# Flavobacterium johnsoniae pfkA – ATP-dependent 6-phosphofructokinase [A5FB25]

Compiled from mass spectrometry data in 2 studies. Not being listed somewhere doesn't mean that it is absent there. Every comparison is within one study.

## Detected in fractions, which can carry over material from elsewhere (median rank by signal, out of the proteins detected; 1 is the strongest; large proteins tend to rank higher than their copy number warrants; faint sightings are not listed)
- cultured cells, culture medium [no. 220 of 1200 (1 study)]
- cultured cells, soluble fraction [no. 360 of 2400 (1 study)]

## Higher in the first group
- BamA depletion (aTC removed 6 h) vs BamA induced (with aTC) [membranes of Flavobacterium johnsoniae UW101 bamA depletion strain grown in CYE medium]: 1.9x (n=3)